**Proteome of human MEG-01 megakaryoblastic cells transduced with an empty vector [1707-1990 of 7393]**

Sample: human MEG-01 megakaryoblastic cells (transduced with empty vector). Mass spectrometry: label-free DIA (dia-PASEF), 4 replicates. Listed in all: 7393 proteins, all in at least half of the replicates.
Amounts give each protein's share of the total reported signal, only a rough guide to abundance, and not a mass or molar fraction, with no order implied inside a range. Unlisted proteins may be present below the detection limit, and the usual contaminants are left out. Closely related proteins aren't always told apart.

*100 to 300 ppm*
- ABCB7 (Iron-sulfur clusters transporter ABCB7, mitochondrial)
- ACO1 (Cytoplasmic aconitate hydratase)
- ACOT9 (Acyl-coenzyme A thioesterase 9, mitochondrial)
- ADPRS (ADP-ribosylhydrolase ARH3)
- AFG2A (ATPase family gene 2 protein homolog A)
- AFG3L2 (Mitochondrial inner membrane m-AAA protease component AFG3L2)
- AGFG1 (Arf-GAP domain and FG repeat-containing protein 1)
- AKR1C3 (Aldo-keto reductase family 1 member C3)
- AMPD2 (AMP deaminase 2)
- ANXA11 (Annexin A11)
- ARF5 (ADP-ribosylation factor 5)
- ARGLU1 (Arginine and glutamate-rich protein 1)
- ARHGAP15 (Rho GTPase-activating protein 15)
- ARHGAP4 (Rho GTPase-activating protein 4)
- ARL6IP1 (ADP-ribosylation factor-like protein 6-interacting protein 1)
- BPNT1 (3'(2'),5'-bisphosphate nucleotidase 1)
- BST2 (Bone marrow stromal antigen 2)
- C11orf98 (Uncharacterized protein C11orf98)
- CCNK (Cyclin-K)
- CDK2 (Cyclin-dependent kinase 2)
- CEPT1 (Choline/ethanolaminephosphotransferase 1)
- CLTB (Clathrin light chain B)
- CMC1 (COX assembly mitochondrial protein homolog)
- CNOT1 (CCR4-NOT transcription complex subunit 1)
- CNRIP1 (CB1 cannabinoid receptor-interacting protein 1)
- COMT (Catechol O-methyltransferase)
- CORO1A (Coronin-1A)
- CPSF3 (Cleavage and polyadenylation specificity factor subunit 3)
- CTNNA1 (Catenin alpha-1)
- CUTC (Copper homeostasis protein cutC homolog)
- DARS2 (Aspartate--tRNA ligase, mitochondrial)
- DDAH1 (N(G),N(G)-dimethylarginine dimethylaminohydrolase 1)
- DDI2 (Protein DDI1 homolog 2)
- DIABLO (Diablo IAP-binding mitochondrial protein)
- DOCK2 (Dedicator of cytokinesis protein 2)
- DPP3 (Dipeptidyl peptidase 3)
- DYNC1I2 (Cytoplasmic dynein 1 intermediate chain 2)
- EIF2AK2 (Interferon-induced, double-stranded RNA-activated protein kinase)
- EIF2B4 (Translation initiation factor eIF2B subunit delta)
- EIF4EBP1 (Eukaryotic translation initiation factor 4E-binding protein 1)
- ELAC2 (Zinc phosphodiesterase ELAC protein 2)
- ENSA (Alpha-endosulfine)
- ENY2 (Transcription and mRNA export factor ENY2)
- ERAP1 (Endoplasmic reticulum aminopeptidase 1)
- ERGIC1 (Endoplasmic reticulum-Golgi intermediate compartment protein 1)
- FHL3 (Four and a half LIM domains protein 3)
- FLII (Protein flightless-1 homolog)
- GIGYF2 (GRB10-interacting GYF protein 2)
- GLUL (Glutamine synthetase)
- GNG12 (Guanine nucleotide-binding protein G(I)/G(S)/G(O) subunit gamma-12)
- GNL1 (Guanine nucleotide-binding protein-like 1)
- GNS (N-acetylglucosamine-6-sulfatase)
- H1-0 (Histone H1.0)
- HEXA (Beta-hexosaminidase subunit alpha)
- IL18 (Interleukin-18)
- INTS11 (Integrator complex subunit 11)
- IWS1 (Protein IWS1 homolog)
- KPNA5/KPNA6/KPNA1 (Importin subunit alpha-6)
- LSM7 (U6 snRNA-associated Sm-like protein LSm7)
- M6PR (Cation-dependent mannose-6-phosphate receptor)
- MAP2K1 (Dual specificity mitogen-activated protein kinase kinase 1)
- MOB4 (MOB-like protein phocein)
- MOV10 (Helicase MOV-10)
- MPC2 (Mitochondrial pyruvate carrier 2)
- MRE11 (Double-strand break repair protein MRE11)
- MRPL1 (Large ribosomal subunit protein uL1m)
- MRPL13 (Large ribosomal subunit protein uL13m)
- MRPL4 (Large ribosomal subunit protein uL4m)
- MRPL53 (Large ribosomal subunit protein mL53)
- MRPS11 (Small ribosomal subunit protein uS11m)
- MRPS17 (Small ribosomal subunit protein uS17m)
- MRPS31 (Small ribosomal subunit protein mS31)
- MSMO1 (Methylsterol monooxygenase 1)
- MTA1 (Metastasis-associated protein MTA1)
- MTPAP (Poly(A) RNA polymerase, mitochondrial)
- MTSS1 (Protein MTSS 1)
- NCAPD2 (Condensin complex subunit 1)
- NCAPH (Condensin complex subunit 2)
- NDUFB1 (NADH dehydrogenase [ubiquinone] 1 beta subcomplex subunit 1)
- NIT2 (Omega-amidase NIT2)
- NOB1 (RNA-binding protein NOB1)
- NOL9 (Polynucleotide 5'-hydroxyl-kinase NOL9)
- PAF1 (RNA polymerase II-associated factor 1 homolog)
- PBK (Lymphokine-activated killer T-cell-originated protein kinase)
- PCCB (Propionyl-CoA carboxylase beta chain, mitochondrial)
- PDS5A (Sister chromatid cohesion protein PDS5 homolog A)
- PKN1 (Serine/threonine-protein kinase N1)
- PMPCB (Mitochondrial-processing peptidase subunit beta)
- POLR2L (DNA-directed RNA polymerases I, II, and III subunit RPABC5)
- PRKACA/PRKACB (cAMP-dependent protein kinase catalytic subunit alpha)
- PRPF4 (U4/U6 small nuclear ribonucleoprotein Prp4)
- PRPSAP2 (Phosphoribosyl pyrophosphate synthase-associated protein 2)
- PTBP3 (Polypyrimidine tract-binding protein 3)
- PWP1 (Periodic tryptophan protein 1 homolog)
- QKI (KH domain-containing RNA-binding protein QKI)
- RABL6 (Rab-like protein 6)
- RAP1A (Ras-related protein Rap-1A)
- RBM25 (RNA-binding protein 25)
- RBM28 (RNA-binding protein 28)
- RBM42 (RNA-binding protein 42)
- RDH13 (Retinol dehydrogenase 13)
- RMDN3 (Regulator of microtubule dynamics protein 3)
- RPL36AL (Ribosomal protein eL42-like)
- RRAGC (Ras-related GTP-binding protein C)
- RUFY1 (RUN and FYVE domain-containing protein 1)
- SARS2 (Serine--tRNA ligase, mitochondrial)
- SEC23IP (SEC23-interacting protein)
- SKI (Ski oncogene)
- SLC43A3 (Equilibrative nucleobase transporter 1)
- SLTM (SAFB-like transcription modulator)
- SMARCB1 (SWI/SNF-related matrix-associated actin-dependent regulator of chromatin subfamily B member 1)
- SMARCD2 (SWI/SNF-related matrix-associated actin-dependent regulator of chromatin subfamily D member 2)
- SMC2 (Structural maintenance of chromosomes protein 2)
- SMC4 (Structural maintenance of chromosomes protein 4)
- SNAP23 (Synaptosomal-associated protein 23)
- SNX9 (Sorting nexin-9)
- SPTBN1 (Spectrin beta chain, non-erythrocytic 1)
- STAT3 (Signal transducer and activator of transcription 3)
- STT3B (Dolichyl-diphosphooligosaccharide--protein glycosyltransferase subunit STT3B)
- STXBP2 (Syntaxin-binding protein 2)
- SUCLA2 (Succinate--CoA ligase [ADP-forming] subunit beta, mitochondrial)
- THYN1 (Thymocyte nuclear protein 1)
- TMEM97 (Sigma intracellular receptor 2)
- TRIM25 (E3 ubiquitin/ISG15 ligase TRIM25)
- TUBGCP4 (Gamma-tubulin complex component 4)
- TXNDC15 (Thioredoxin domain-containing protein 15)
- UBAC1 (Ubiquitin-associated domain-containing protein 1)
- UBAP2L (Ubiquitin-associated protein 2-like)
- UBE2E3 (Ubiquitin-conjugating enzyme E2 E3)
- UFL1 (E3 UFM1-protein ligase 1)
- UNC45A (Protein unc-45 homolog A)
- USP15 (Ubiquitin carboxyl-terminal hydrolase 15)
- UTP15 (U3 small nucleolar RNA-associated protein 15 homolog)
- WBP11 (WW domain-binding protein 11)
- WDR75 (WD repeat-containing protein 75)
- XPO4 (Exportin-4)
- ZC3H15 (Zinc finger CCCH domain-containing protein 15)

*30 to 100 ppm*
- ABCF3 (ATP-binding cassette sub-family F member 3)
- ACACA (Acetyl-CoA carboxylase 1)
- ACAD8 (Isobutyryl-CoA dehydrogenase, mitochondrial)
- ACSL4 (Long-chain-fatty-acid--CoA ligase 4)
- AHCTF1 (Protein ELYS)
- AKR1B1 (Aldo-keto reductase family 1 member B1)
- ALDH7A1 (Alpha-aminoadipic semialdehyde dehydrogenase)
- ANAPC4 (Anaphase-promoting complex subunit 4)
- AP1G1 (AP-1 complex subunit gamma-1)
- ARHGAP1 (Rho GTPase-activating protein 1)
- ARMC6 (Armadillo repeat-containing protein 6)
- ATG3 (Ubiquitin-like-conjugating enzyme ATG3)
- ATP2A3 (Sarcoplasmic/endoplasmic reticulum calcium ATPase 3)
- ATP6V0A1 (V-type proton ATPase 116 kDa subunit a 1)
- ATP6V0D1 (V-type proton ATPase subunit d 1)
- CAVIN2 (Caveolae-associated protein 2)
- CBX1 (Chromobox protein homolog 1)
- CDC123 (Translation initiation factor eIF2 assembly protein)
- CDK9 (Cyclin-dependent kinase 9)
- CIAPIN1 (Anamorsin)
- COA3 (Cytochrome c oxidase assembly factor 3 homolog, mitochondrial)
- COA4 (Cytochrome c oxidase assembly factor 4 homolog, mitochondrial)
- CORO1B (Coronin-1B)
- CSTF3 (Cleavage stimulation factor subunit 3)
- CWC15 (Spliceosome-associated protein CWC15 homolog)
- DDX20 (Probable ATP-dependent RNA helicase DDX20)
- DHX36 (ATP-dependent DNA/RNA helicase DHX36)
- DIMT1 (Dimethyladenosine transferase)
- DNAJB11 (DnaJ homolog subfamily B member 11)
- DNAJC3 (DnaJ homolog subfamily C member 3)
- ECPAS (Proteasome adapter and scaffold protein ECM29)
- EXOSC2 (Exosome complex component RRP4)
- FAM98A (Protein FAM98A)
- FLNB (Filamin-B)
- FUT4 (Alpha-(1,3)-fucosyltransferase 4)
- GET4 (Golgi to ER traffic protein 4 homolog)
- GINS4 (DNA replication complex GINS protein SLD5)
- GNB2 (Guanine nucleotide-binding protein G(I)/G(S)/G(T) subunit beta-2)
- GPD2 (Glycerol-3-phosphate dehydrogenase, mitochondrial)
- GRHPR (Glyoxylate reductase/hydroxypyruvate reductase)
- GSTK1 (Glutathione S-transferase kappa 1)
- GTPBP1 (GTP-binding protein 1)
- HCFC1 (Host cell factor 1)
- HEXB (Beta-hexosaminidase subunit beta)
- HIBADH (3-hydroxyisobutyrate dehydrogenase, mitochondrial)
- HIBCH (3-hydroxyisobutyryl-CoA hydrolase, mitochondrial)
- HSF1 (Heat shock factor protein 1)
- HSPA13 (Heat shock 70 kDa protein 13)
- HSPA2 (Heat shock-related 70 kDa protein 2)
- IFRD1 (Interferon-related developmental regulator 1)
- ILK (Scaffold protein ILK)
- IVD (Isovaleryl-CoA dehydrogenase, mitochondrial)
- KDM1A (Lysine-specific histone demethylase 1A)
- KDSR (3-ketodihydrosphingosine reductase)
- KEAP1 (Kelch-like ECH-associated protein 1)
- LUC7L3 (Luc7-like protein 3)
- MAP3K20 (Mitogen-activated protein kinase kinase kinase 20)
- MEMO1 (Protein MEMO1)
- METTL1 (tRNA (guanine-N(7)-)-methyltransferase)
- MKI67 (Proliferation marker protein Ki-67)
- MMS19 (MMS19 nucleotide excision repair protein homolog)
- MMUT (Methylmalonyl-CoA mutase, mitochondrial)
- MRPL16 (Large ribosomal subunit protein uL16m)
- MRPL21 (Large ribosomal subunit protein bL21m)
- MRPL22 (Large ribosomal subunit protein uL22m)
- MRPL38 (Large ribosomal subunit protein mL38)
- MRPS25 (Small ribosomal subunit protein mS25)
- MRPS30 (Large ribosomal subunit protein mL65)
- MRPS35 (Small ribosomal subunit protein mS35)
- MSH2 (DNA mismatch repair protein Msh2)
- MT-CO1 (Cytochrome c oxidase subunit 1)
- NAE1 (NEDD8-activating enzyme E1 regulatory subunit)
- NFKB1 (Nuclear factor NF-kappa-B p105 subunit)
- NHLRC2 (NHL repeat-containing protein 2)
- NIF3L1 (NIF3-like protein 1)
- NIPSNAP2 (Protein NipSnap homolog 2)
- NOL6 (Nucleolar protein 6)
- NOP14 (Nucleolar protein 14)
- NRAS/HRAS/KRAS (GTPase NRas)
- NUCB1 (Nucleobindin-1)
- NUP107 (Nuclear pore complex protein Nup107)
- NUP160 (Nuclear pore complex protein Nup160)
- NUP210 (Nuclear pore membrane glycoprotein 210)
- OGT (UDP-N-acetylglucosamine--peptide N-acetylglucosaminyltransferase 110 kDa subunit)
- PACS1 (Phosphofurin acidic cluster sorting protein 1)
- PACSIN2 (Protein kinase C and casein kinase substrate in neurons protein 2)
- PITHD1 (PITH domain-containing protein 1)
- PNO1 (RNA-binding protein PNO1)
- POLDIP2 (Polymerase delta-interacting protein 2)
- POLDIP3 (Polymerase delta-interacting protein 3)
- POLR1D (DNA-directed RNA polymerases I and III subunit RPAC2)
- POLR1G (DNA-directed RNA polymerase I subunit RPA34)
- POLR2B (DNA-directed RNA polymerase II subunit RPB2)
- POP1 (Ribonucleases P/MRP protein subunit POP1)
- PPIE (Peptidyl-prolyl cis-trans isomerase E)
- PPP2R5C (Serine/threonine-protein phosphatase 2A 56 kDa regulatory subunit gamma isoform)
- PRPF38A (Pre-mRNA-splicing factor 38A)
- PSMF1 (Proteasome inhibitor PI31 subunit)
- PTPN7 (Tyrosine-protein phosphatase non-receptor type 7)
- PUM3 (Pumilio homolog 3)
- PYCR2 (Pyrroline-5-carboxylate reductase 2)
- RAB18 (Ras-related protein Rab-18)
- RAP2A/RAP2B/RAP2C (Ras-related protein Rap-2a)
- RBM10 (RNA-binding protein 10)
- RBM22 (Pre-mRNA-splicing factor RBM22)
- REEP5 (Receptor expression-enhancing protein 5)
- RFC4 (Replication factor C subunit 4)
- RIF1 (Telomere-associated protein RIF1)
- RPL26L1 (Ribosomal protein uL24-like)
- RPS6KA1 (Ribosomal protein S6 kinase alpha-1)
- RPS6KA3 (Ribosomal protein S6 kinase alpha-3)
- RRM2 (Ribonucleoside-diphosphate reductase subunit M2)
- SBDS (Ribosome maturation protein SBDS)
- SCCPDH (Saccharopine dehydrogenase-like oxidoreductase)
- SELENOF (Selenoprotein F)
- SEPTIN9 (Septin-9)
- SIGLEC12 (Sialic acid-binding Ig-like lectin 12)
- SLC25A1 (Tricarboxylate transport protein, mitochondrial)
- SLC25A19 (Mitochondrial thiamine pyrophosphate carrier)
- SMAD3/SMAD2 (Mothers against decapentaplegic homolog 3)
- SRP54 (Signal recognition particle subunit SRP54)
- SRPRA (Signal recognition particle receptor subunit alpha)
- SSU72 (RNA polymerase II subunit A C-terminal domain phosphatase SSU72)
- STAT5B (Signal transducer and activator of transcription 5B)
- SUCLG2 (Succinate--CoA ligase [GDP-forming] subunit beta, mitochondrial)
- THG1L (Probable tRNA(His) guanylyltransferase)
- THOP1 (Thimet oligopeptidase)
- TIMM21 (Mitochondrial import inner membrane translocase subunit Tim21)
- TIMM23 (Mitochondrial import inner membrane translocase subunit Tim23)
- TIMM8B (Mitochondrial import inner membrane translocase subunit Tim8 B)
- TIPRL (TIP41-like protein)
- UBL5 (Ubiquitin-like protein 5)
- UBQLN1 (Ubiquilin-1)
- UBQLN4 (Ubiquilin-4)
- UGP2 (UTP--glucose-1-phosphate uridylyltransferase)
- UPF2 (Regulator of nonsense transcripts 2)
- USP39 (Ubiquitin carboxyl-terminal hydrolase 39)
- USP48 (Ubiquitin carboxyl-terminal hydrolase 48)
- VKORC1L1 (Vitamin K epoxide reductase complex subunit 1-like protein 1)
- VPS4A (Vacuolar protein sorting-associated protein 4A)
- WAS (Actin nucleation-promoting factor WAS)
- WDR4 (tRNA (guanine-N(7)-)-methyltransferase non-catalytic subunit WDR4)
- WDR74 (WD repeat-containing protein 74)
- XAB2 (Pre-mRNA-splicing factor SYF1)
- XRCC1 (DNA repair protein XRCC1)
- YME1L1 (ATP-dependent zinc metalloprotease YME1L1)
- ZFR (Zinc finger RNA-binding protein)